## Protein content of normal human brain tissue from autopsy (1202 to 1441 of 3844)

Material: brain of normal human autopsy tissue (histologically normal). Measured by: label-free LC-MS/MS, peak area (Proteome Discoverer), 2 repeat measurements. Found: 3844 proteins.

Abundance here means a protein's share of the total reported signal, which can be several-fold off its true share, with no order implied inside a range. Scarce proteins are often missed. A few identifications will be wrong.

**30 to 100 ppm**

ABR
ACAA2
ACOT1
ACSL3
ACYP1
ADAM22
ADISSP
ADSS2
AGL
AGT
ANP32B
ANXA7
AP1M1
AP3S1
ARHGEF2
ASAH1
ATP5IF1
BAIAP2
BCAP31
C1QBP
C4A
C4B
CADM1
CADPS2
CAMK1D
CARNS1
CARS1
CASKIN1
CDS2
CEP41
CHL1
CLASP2
CLVS1
CLVS2
CMAS
CNN2
CNPY2
COA6
COPS4
CORO1C
CPE
CPNE7
CROCC
CSE1L
CTNNA1
CTTN
CUL3
DCTN4
DCTN6
DDB1
DDX39A
DDX39B
DDX5
DDX6
DKK3
DNAJA2
DYNC1I2
DYNC1LI1
EIF3A
EIF3F
EIF5
ELAVL2
EPRS1
EPS15L1
EPS8L2
ERO1A
ESRP1
ESRP2
ESYT1
FAM241B
FAU
FDPS
FGB
G6PD
GALK1
GARS1
GIT1
GIT2
GMPPA
GPD1
GRIA3
GRIA4
GSK3B
GSR
GUK1
HADH
HAPLN1
HGS
HIBADH
HINT3
HNRNPR
HOMER1
HP1BP3
IGSF21
IVD
JPT1
KCNA1
KCTD12
KHDRBS3
KIF2A
LAMTOR1
LCK
LGALS3
LGALSL
LHPP
LMNB2
LRP1
LRRC47
LRRC57
LTA4H
LZTFL1
MACROH2A2
MAP2K4
MAP3K3
MAPK10
MARCKSL1
ME2
MECP2
MGLL
MPI
MTCL3
MTX2
MYH14
MYH15
NAE1
NAP1L5
NDUFB8
NECAB2
NECAP1
NRN1
NRXN1
NTRK2
NUDT21
OAT
OLA1
OLFM1
ORM1
PA2G4
PABPC1L2A
PADI1
PBXIP1
PCBD1
PCBP4
PDCD5
PDHX
PFDN5
PFDN6
PGP
PHAF1
PHPT1
PI4KA
PLD3
PLPBP
PMP2
PPM1H
PPME1
PPP2R2C
PRKDC
PSMA6
PSMB1
PSMB4
PSMB5
PSMC1
PSMC2
PSMD11
PSMD4
PSMF1
PTGES2
PTPRS
RAB21
RAPGEF6
RBX1
RGS6
RHOT1
RIDA
ROGDI
RPL15
RPL3
RPL32
RPL4
RPN1
RPS10
RPS13
RPS14
RPS16
RPS18
RPS19
RPS21
RPS23
RPS27
RPS27L
RPS28
RPS7
RTCB
S100A6
SACM1L
SAMM50
SAR1A
SBF1
SEZ6L2
SGTA
SHTN1
SIRT3
SLC2A1
SLC30A3
SLC6A11
SNTA1
SNX3
SORBS1
SRCIN1
SRSF7
STOML2
STX7
STXBP5
SUB1
SYN3
TBCA
TECR
TFG
TIMM9
TMEM132C
TMEM33
TMSB10
TNC
TNPO1
TNPO2
TPR
TPT1
TSFM
TWF2
TWNK
TXNL1
TXNRD1
UBA3
UQCRB
VARS1
VBP1
VPS51
XPO1
YKT6